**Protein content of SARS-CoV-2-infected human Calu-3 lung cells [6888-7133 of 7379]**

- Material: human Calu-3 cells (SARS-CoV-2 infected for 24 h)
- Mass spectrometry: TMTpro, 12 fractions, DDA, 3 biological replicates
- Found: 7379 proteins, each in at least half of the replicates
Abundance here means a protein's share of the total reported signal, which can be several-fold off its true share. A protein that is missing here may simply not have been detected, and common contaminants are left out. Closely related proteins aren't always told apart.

6888. KIAA1191 Putative monooxygenase p33MONOX	1 ppm
6889. PROX1 Prospero homeobox protein 1	1 ppm
6890. FNIP1 Folliculin-interacting protein 1	1 ppm
6891. ZNF276 Zinc finger protein 276	1 ppm
6892. POLE2 DNA polymerase epsilon subunit 2	1 ppm
6893. TASP1 Threonine aspartase 1	1 ppm
6894. MX2 Interferon-induced GTP-binding protein Mx2	1 ppm
6895. SCNM1 Sodium channel modifier 1	1 ppm
6896. L3MBTL2 Lethal(3)malignant brain tumor-like protein 2	1 ppm
6897. DGCR8 Microprocessor complex subunit DGCR8	1 ppm
6898. ZNF222 Zinc finger protein 222	1 ppm
6899. TMEM94 Transmembrane protein 94	1 ppm
6900. GMEB1 Glucocorticoid modulatory element-binding protein 1	1 ppm
6901. PRSS22 Brain-specific serine protease 4	1 ppm
6902. BLOC1S4 Biogenesis of lysosome-related organelles complex 1 subunit 4	0.99 ppm
6903. SUV39H1 Histone-lysine N-methyltransferase SUV39H1	0.99 ppm
6904. ERO1B ERO1-like protein beta	0.99 ppm
6905. ENTPD7 Ectonucleoside triphosphate diphosphohydrolase 7	0.99 ppm
6906. SIDT2 SID1 transmembrane family member 2	0.99 ppm
6907. SRSF8 Serine/arginine-rich splicing factor 8	0.99 ppm
6908. DXO Decapping and exoribonuclease protein	0.99 ppm
6909. SLC23A2 Solute carrier family 23 member 2	0.99 ppm
6910. IGFBP3 Insulin-like growth factor-binding protein 3	0.98 ppm
6911. SP2 Transcription factor Sp2	0.98 ppm
6912. WNK2 Serine/threonine-protein kinase WNK2	0.98 ppm
6913. TMEM131L Transmembrane protein 131-like	0.98 ppm
6914. PITX2 Pituitary homeobox 2	0.98 ppm
6915. FUT11 GDP-fucose protein O-fucosyltransferase 4	0.98 ppm
6916. SRD5A3 Polyprenal reductase	0.97 ppm
6917. TRIM11 E3 ubiquitin-protein ligase TRIM11	0.97 ppm
6918. MED18 Mediator of RNA polymerase II transcription subunit 18	0.96 ppm
6919. HASPIN Serine/threonine-protein kinase haspin	0.96 ppm
6920. BICDL2 BICD family-like cargo adapter 2	0.96 ppm
6921. SLC36A1 Proton-coupled amino acid transporter 1	0.96 ppm
6922. TMPPE Transmembrane protein with metallophosphoesterase domain	0.95 ppm
6923. RAPGEF2 Rap guanine nucleotide exchange factor 2	0.95 ppm
6924. GIGYF1 GRB10-interacting GYF protein 1	0.95 ppm
6925. UNC93B1 Protein unc-93 homolog B1	0.95 ppm
6926. ZNRF2 E3 ubiquitin-protein ligase ZNRF2	0.95 ppm
6927. IRS1 Insulin receptor substrate 1	0.94 ppm
6928. TFDP2 Transcription factor Dp-2	0.94 ppm
6929. ABCA1 Phospholipid-transporting ATPase ABCA1	0.94 ppm
6930. SH3RF1 E3 ubiquitin-protein ligase SH3RF1	0.94 ppm
6931. FRMD5 FERM domain-containing protein 5	0.93 ppm
6932. FBXO30 F-box only protein 30	0.93 ppm
6933. SLC35B3 Adenosine 3'-phospho 5'-phosphosulfate transporter 2	0.92 ppm
6934. ALKBH8 tRNA (carboxymethyluridine(34)-5-O)-methyltransferase ALKBH8	0.92 ppm
6935. ACHE Acetylcholinesterase	0.92 ppm
6936. TMEM39B Transmembrane protein 39B	0.92 ppm
6937. KCTD15 BTB/POZ domain-containing protein KCTD15	0.91 ppm
6938. KANSL1 KAT8 regulatory NSL complex subunit 1	0.91 ppm
6939. RPAP2 Putative RNA polymerase II subunit B1 CTD phosphatase RPAP2	0.91 ppm
6940. NEURL4 Neuralized-like protein 4	0.91 ppm
6941. MEX3C RNA-binding E3 ubiquitin-protein ligase MEX3C	0.91 ppm
6942. TNRC6A Trinucleotide repeat-containing gene 6A protein	0.91 ppm
6943. PJA2 E3 ubiquitin-protein ligase Praja-2	0.91 ppm
6944. RAB11FIP4 Rab11 family-interacting protein 4	0.91 ppm
6945. SLC25A16 Solute carrier family 25 member 16	0.9 ppm
6946. PRKD1 Serine/threonine-protein kinase D1	0.9 ppm
6947. CGNL1 Cingulin-like protein 1	0.9 ppm
6948. NETO2 Neuropilin and tolloid-like protein 2	0.9 ppm
6949. AP4B1 AP-4 complex subunit beta-1	0.9 ppm
6950. NIN Ninein	0.89 ppm
6951. TCF7 Transcription factor 7	0.89 ppm
6952. SMARCD3 SWI/SNF-related matrix-associated actin-dependent regulator of chromatin subfamily D member 3	0.89 ppm
6953. ACVR1B Activin receptor type-1B	0.89 ppm
6954. ZFYVE1 Zinc finger FYVE domain-containing protein 1	0.89 ppm
6955. ATP2A1 Sarcoplasmic/endoplasmic reticulum calcium ATPase 1	0.88 ppm
6956. IRF6 Interferon regulatory factor 6	0.88 ppm
6957. MEGF8 Multiple epidermal growth factor-like domains protein 8	0.88 ppm
6958. CBLB E3 ubiquitin-protein ligase CBL-B	0.88 ppm
6959. USP43 Ubiquitin carboxyl-terminal hydrolase 43	0.88 ppm
6960. GEN1 Flap endonuclease GEN homolog 1	0.88 ppm
6961. ZMYM1 Zinc finger MYM-type protein 1	0.88 ppm
6962. TBCEL Tubulin-specific chaperone cofactor E-like protein	0.88 ppm
6963. HFE Hereditary hemochromatosis protein	0.87 ppm
6964. KCTD12 BTB/POZ domain-containing protein KCTD12	0.87 ppm
6965. PLEKHG4 Puratrophin-1	0.86 ppm
6966. YOD1 Ubiquitin thioesterase OTU1	0.86 ppm
6967. SLC31A1 High affinity copper uptake protein 1	0.86 ppm
6968. ULK3 Serine/threonine-protein kinase ULK3	0.85 ppm
6969. DUS1L tRNA-dihydrouridine(16/17) synthase [NAD(P)(+)]-like	0.85 ppm
6970. TCEAL1 Transcription elongation factor A protein-like 1	0.85 ppm
6971. NCOA4 Nuclear receptor coactivator 4	0.85 ppm
6972. TMEM129 E3 ubiquitin-protein ligase TM129	0.85 ppm
6973. MRPS18C Small ribosomal subunit protein bS18m	0.85 ppm
6974. ST6GALNAC1 Alpha-N-acetylgalactosaminide alpha-2,6-sialyltransferase 1	0.85 ppm
6975. KNL1 Outer kinetochore KNL1 complex subunit KNL1	0.85 ppm
6976. SPTB Spectrin beta chain, erythrocytic	0.84 ppm
6977. DNLZ DNL-type zinc finger protein	0.84 ppm
6978. ZFYVE26 Zinc finger FYVE domain-containing protein 26	0.84 ppm
6979. FAM193B Protein FAM193B	0.84 ppm
6980. AGR3 Anterior gradient protein 3	0.84 ppm
6981. SDCBP2 Syntenin-2	0.84 ppm
6982. SLC25A36 Solute carrier family 25 member 36	0.84 ppm
6983. ATXN7 Ataxin-7	0.83 ppm
6984. TSC22D1 TSC22 domain family protein 1	0.83 ppm
6985. RAP1GAP2 Rap1 GTPase-activating protein 2	0.83 ppm
6986. COP1 E3 ubiquitin-protein ligase COP1	0.83 ppm
6987. DESI2 Deubiquitinase DESI2	0.83 ppm
6988. TNRC18 Trinucleotide repeat-containing gene 18 protein	0.83 ppm
6989. USP9Y Ubiquitin carboxyl-terminal hydrolase 9Y	0.83 ppm
6990. LIPE Hormone-sensitive lipase	0.82 ppm
6991. CKS2 Cyclin-dependent kinases regulatory subunit 2	0.82 ppm
6992. SACS Sacsin	0.82 ppm
6993. ALKBH3 Alpha-ketoglutarate-dependent dioxygenase alkB homolog 3	0.82 ppm
6994. PTPN21 Tyrosine-protein phosphatase non-receptor type 21	0.82 ppm
6995. KLHL42 Kelch-like protein 42	0.82 ppm
6996. LRRC8B Volume-regulated anion channel subunit LRRC8B	0.82 ppm
6997. PTPN9 Tyrosine-protein phosphatase non-receptor type 9	0.82 ppm
6998. MTRF1L Peptide chain release factor 1-like, mitochondrial	0.81 ppm
6999. TPST2 Protein-tyrosine sulfotransferase 2	0.81 ppm
7000. MREG Melanoregulin	0.81 ppm
7001. NTAN1 Protein N-terminal asparagine amidohydrolase	0.81 ppm
7002. ZNF761 Zinc finger protein 761	0.81 ppm
7003. ABCG2 Broad substrate specificity ATP-binding cassette transporter ABCG2	0.81 ppm
7004. CSPP1 Centrosome and spindle pole-associated protein 1	0.81 ppm
7005. SHROOM1 Protein Shroom1	0.8 ppm
7006. RBL1 Retinoblastoma-like protein 1	0.8 ppm
7007. CDKN1B Cyclin-dependent kinase inhibitor 1B	0.8 ppm
7008. RASSF8 Ras association domain-containing protein 8	0.8 ppm
7009. DUSP9 Dual specificity protein phosphatase 9	0.79 ppm
7010. MTR Methionine synthase	0.79 ppm
7011. NEFL Neurofilament light polypeptide	0.79 ppm
7012. TGFBR2 TGF-beta receptor type-2	0.79 ppm
7013. ALKBH4 Alpha-ketoglutarate-dependent dioxygenase alkB homolog 4	0.79 ppm
7014. ZFP36L1 mRNA decay activator protein ZFP36L1	0.79 ppm
7015. TRMT11 tRNA (guanine(10)-N(2))-methyltransferase TRMT11	0.79 ppm
7016. MINDY1 Ubiquitin carboxyl-terminal hydrolase MINDY-1	0.79 ppm
7017. STK16 Serine/threonine-protein kinase 16	0.79 ppm
7018. MCTP2 Multiple C2 and transmembrane domain-containing protein 2	0.79 ppm
7019. CYP4V2 Cytochrome P450 4V2	0.79 ppm
7020. TNKS Poly [ADP-ribose] polymerase tankyrase-1	0.79 ppm
7021. WASH6P WAS protein family homolog 6	0.78 ppm
7022. TNIP2 TNFAIP3-interacting protein 2	0.78 ppm
7023. SOX6 Transcription factor SOX-6	0.78 ppm
7024. ST7 Suppressor of tumorigenicity 7 protein	0.78 ppm
7025. PPFIA3 Liprin-alpha-3	0.78 ppm
7026. ANKS4B Ankyrin repeat and SAM domain-containing protein 4B	0.78 ppm
7027. IMPACT Protein IMPACT	0.78 ppm
7028. TTC31 Tetratricopeptide repeat protein 31	0.77 ppm
7029. NCKAP5L Nck-associated protein 5-like	0.77 ppm
7030. FZD7 Frizzled-7	0.77 ppm
7031. TMCO6 Transmembrane and coiled-coil domain-containing protein 6	0.77 ppm
7032. MED7 Mediator of RNA polymerase II transcription subunit 7	0.76 ppm
7033. CDT1 DNA replication factor Cdt1	0.76 ppm
7034. FERRY3 Ferry endosomal RAB5 effector complex subunit 3	0.76 ppm
7035. PPP1R12B Protein phosphatase 1 regulatory subunit 12B	0.76 ppm
7036. SOX2 Transcription factor SOX-2	0.75 ppm
7037. PCYT1B Choline-phosphate cytidylyltransferase B	0.75 ppm
7038. MUS81 Structure-specific endonuclease subunit MUS81	0.75 ppm
7039. DENND6A Protein DENND6A	0.75 ppm
7040. PDK2 [Pyruvate dehydrogenase (acetyl-transferring)] kinase isozyme 2, mitochondrial	0.75 ppm
7041. MAP3K11 Mitogen-activated protein kinase kinase kinase 11	0.75 ppm
7042. PIBF1 Progesterone-induced-blocking factor 1	0.75 ppm
7043. KRTCAP3 Keratinocyte-associated protein 3	0.75 ppm
7044. TMEM128 Transmembrane protein 128	0.74 ppm
7045. EPG5 Ectopic P granules protein 5 homolog	0.74 ppm
7046. MYL6B Myosin light chain 6B	0.74 ppm
7047. OIP5 Protein Mis18-beta	0.74 ppm
7048. CSNK1G1 Casein kinase I isoform gamma-1	0.73 ppm
7049. PLCD1 1-phosphatidylinositol 4,5-bisphosphate phosphodiesterase delta-1	0.73 ppm
7050. PTPRA Receptor-type tyrosine-protein phosphatase alpha	0.73 ppm
7051. C3orf33 Protein C3orf33	0.73 ppm
7052. PTPRD Receptor-type tyrosine-protein phosphatase delta	0.72 ppm
7053. IRX2 Iroquois-class homeodomain protein IRX-2	0.72 ppm
7054. NSUN6 tRNA (cytosine(72)-C(5))-methyltransferase NSUN6	0.72 ppm
7055. TNFAIP1 BTB/POZ domain-containing adapter for CUL3-mediated RhoA degradation protein 2	0.72 ppm
7056. PRR3 Proline-rich protein 3	0.72 ppm
7057. JADE3 Protein Jade-3	0.72 ppm
7058. SIX5 Homeobox protein SIX5	0.71 ppm
7059. MOB3A MOB kinase activator 3A	0.71 ppm
7060. SLC29A3 Equilibrative nucleoside transporter 3	0.71 ppm
7061. INO80D INO80 complex subunit D	0.71 ppm
7062. DCAF15 DDB1- and CUL4-associated factor 15	0.71 ppm
7063. PAGE4 P antigen family member 4	0.71 ppm
7064. PCBP4 Poly(rC)-binding protein 4	0.71 ppm
7065. CALR3 Calreticulin-3	0.71 ppm
7066. HLA-E HLA class I histocompatibility antigen, alpha chain E	0.7 ppm
7067. RBM4B RNA-binding protein 4B	0.7 ppm
7068. CLN8 Protein CLN8	0.7 ppm
7069. PLEKHA8 Pleckstrin homology domain-containing family A member 8	0.7 ppm
7070. ELP4 Elongator complex protein 4	0.69 ppm
7071. CAND2 Cullin-associated NEDD8-dissociated protein 2	0.69 ppm
7072. CNNM2 Metal transporter CNNM2	0.69 ppm
7073. PWWP2B PWWP domain-containing protein 2B	0.69 ppm
7074. DONSON Protein downstream neighbor of Son	0.69 ppm
7075. CTAGE1 cTAGE family member 2	0.68 ppm
7076. IKZF2 Zinc finger protein Helios	0.68 ppm
7077. NBR1 Next to BRCA1 gene 1 protein	0.68 ppm
7078. AKR7A3 Aldo-keto reductase family 7 member A3	0.68 ppm
7079. SASH1 SAM and SH3 domain-containing protein 1	0.68 ppm
7080. SLBP Histone RNA hairpin-binding protein	0.68 ppm
7081. KBTBD11 Kelch repeat and BTB domain-containing protein 11	0.67 ppm
7082. SNAPC4 snRNA-activating protein complex subunit 4	0.67 ppm
7083. FGFR3 Fibroblast growth factor receptor 3	0.67 ppm
7084. RPGRIP1L Protein fantom	0.67 ppm
7085. CHI3L1 Chitinase-3-like protein 1	0.67 ppm
7086. P3H2 Prolyl 3-hydroxylase 2	0.67 ppm
7087. SDCCAG8 Serologically defined colon cancer antigen 8	0.67 ppm
7088. OLFML3 Olfactomedin-like protein 3	0.66 ppm
7089. EZH1 Histone-lysine N-methyltransferase EZH1	0.66 ppm
7090. RFX7 DNA-binding protein RFX7	0.66 ppm
7091. GON4L GON-4-like protein	0.66 ppm
7092. SNX11 Sorting nexin-11	0.65 ppm
7093. DENND2B DENN domain-containing protein 2B	0.65 ppm
7094. KCTD21 BTB/POZ domain-containing protein KCTD21	0.65 ppm
7095. NAB1 NGFI-A-binding protein 1	0.65 ppm
7096. STXBP4 Syntaxin-binding protein 4	0.65 ppm
7097. NAPB Beta-soluble NSF attachment protein	0.65 ppm
7098. UBXN2B UBX domain-containing protein 2B	0.65 ppm
7099. ASGR2 Asialoglycoprotein receptor 2	0.65 ppm
7100. DOK4 Docking protein 4	0.65 ppm
7101. ZBTB24 Zinc finger and BTB domain-containing protein 24	0.65 ppm
7102. KCTD3 BTB/POZ domain-containing protein KCTD3	0.64 ppm
7103. ING4 Inhibitor of growth protein 4	0.64 ppm
7104. VGLL4 Transcription cofactor vestigial-like protein 4	0.64 ppm
7105. SLC25A21 Mitochondrial 2-oxodicarboxylate carrier	0.64 ppm
7106. HAUS5 HAUS augmin-like complex subunit 5	0.64 ppm
7107. WDR53 WD repeat-containing protein 53	0.64 ppm
7108. SIX4 Homeobox protein SIX4	0.63 ppm
7109. CDCA7 Cell division cycle-associated protein 7	0.63 ppm
7110. PRMT6 Protein arginine N-methyltransferase 6	0.63 ppm
7111. REST RE1-silencing transcription factor	0.63 ppm
7112. CDK19 Cyclin-dependent kinase 19	0.62 ppm
7113. AKT3 RAC-gamma serine/threonine-protein kinase	0.62 ppm
7114. ZNF66 Zinc finger protein 66	0.62 ppm
7115. RSAD1 Radical S-adenosyl methionine domain-containing protein 1, mitochondrial	0.62 ppm
7116. GCNT2 N-acetyllactosaminide beta-1,6-N-acetylglucosaminyl-transferase	0.62 ppm
7117. NEBL Nebulette	0.61 ppm
7118. GNPTG N-acetylglucosamine-1-phosphotransferase subunit gamma	0.61 ppm
7119. NEDD9 Enhancer of filamentation 1	0.61 ppm
7120. AFF1 AF4/FMR2 family member 1	0.61 ppm
7121. TMC7 Transmembrane channel-like protein 7	0.61 ppm
7122. ENTPD4 Ectonucleoside triphosphate diphosphohydrolase 4	0.61 ppm
7123. RBL2 Retinoblastoma-like protein 2	0.61 ppm
7124. PKIB cAMP-dependent protein kinase inhibitor beta	0.61 ppm
7125. CLIC5 Chloride intracellular channel protein 5	0.61 ppm
7126. DHX40 Probable ATP-dependent RNA helicase DHX40	0.61 ppm
7127. RIC1 Guanine nucleotide exchange factor subunit RIC1	0.6 ppm
7128. NFKBIE NF-kappa-B inhibitor epsilon	0.6 ppm
7129. POC1A POC1 centriolar protein homolog A	0.6 ppm
7130. NEFM Neurofilament medium polypeptide	0.59 ppm
7131. RAB2B Ras-related protein Rab-2B	0.59 ppm
7132. PRMT9 Protein arginine N-methyltransferase 9	0.59 ppm
7133. SMYD4 Protein-lysine N-methyltransferase SMYD4	0.59 ppm